== SERPINC1 (Antithrombin-III) in Felis catus ==

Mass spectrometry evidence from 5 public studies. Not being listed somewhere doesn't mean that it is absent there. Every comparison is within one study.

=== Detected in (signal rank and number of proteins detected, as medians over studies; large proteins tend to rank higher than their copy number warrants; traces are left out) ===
* connective tissue — rank 43 of 1800 (1 study)
* blood serum — rank 86 of 860 (2 studies, 28 to 140)
* renal medulla — rank 170 of 2400 (1 study)
* renal cortex — rank 310 of 2600 (1 study)
* urine — rank 87 of 200 (1 study)
* adipose tissue — rank 230 of 350 (1 study)
* skeletal muscle — rank 810 of 2100 (1 study)